## LOC100191672 (Stearoyl-acyl-carrier-protein desaturase1) in Zea mays

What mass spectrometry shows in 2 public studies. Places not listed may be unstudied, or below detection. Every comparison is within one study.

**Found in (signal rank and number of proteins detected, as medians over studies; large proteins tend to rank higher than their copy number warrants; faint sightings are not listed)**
embryo; #200 of 1700 (1 study)

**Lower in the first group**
callus induced from immature embryo (one month) vs immature embryo — callus induced in culture from immature zygotic embryos of maize Tuxpeño VS-535 vs immature zygotic embryos of maize Tuxpeño VS-535 — quantified only in Immature embryo (n=3)
PEG osmotic stress vs control in sensitive line — leaves of popcorn maize seedlings of the osmotic-sensitive inbred line 1877-3 — 2.4x (n=3)